## Rattus norvegicus Neurensin 1 (Nrsn1) [G3V892]

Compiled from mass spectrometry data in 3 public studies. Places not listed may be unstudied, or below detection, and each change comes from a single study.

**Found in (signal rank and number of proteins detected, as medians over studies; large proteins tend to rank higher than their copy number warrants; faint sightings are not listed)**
* neurointermediate lobe of pituitary | no. 2900 of 7400 (2 studies, 2400 to 3300)
* INS-1E cells | no. 4500 of 10000 (1 study)

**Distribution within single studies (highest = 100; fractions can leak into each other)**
* fractions of INS-1E cells: membranes 100, whole 67, nucleus 33

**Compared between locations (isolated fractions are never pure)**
* Rattus norvegicus INS-1E cells; nucleus vs total lysate: 2× lower (n=3)